## lima1 (LIM domain and actin-binding protein 1 isoform X1) in Xenopus laevis

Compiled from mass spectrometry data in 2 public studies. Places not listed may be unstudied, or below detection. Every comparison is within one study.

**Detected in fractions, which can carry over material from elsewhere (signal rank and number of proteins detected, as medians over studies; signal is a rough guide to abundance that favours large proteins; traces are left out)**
  egg extract, chromatin  rank 320 of 1100 (1 study)

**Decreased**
  UV-C irradiated DNA vs untreated DNA — sperm chromatin re-isolated from Xenopus laevis egg extract — 1.9-fold (n=4)
  Rev1 depletion vs mock depletion, on UV-C treated sperm chromatin — chromatin-bound proteins from sperm chromatin incubated in Xenopus laevis egg extract — 3.1-fold (n=4)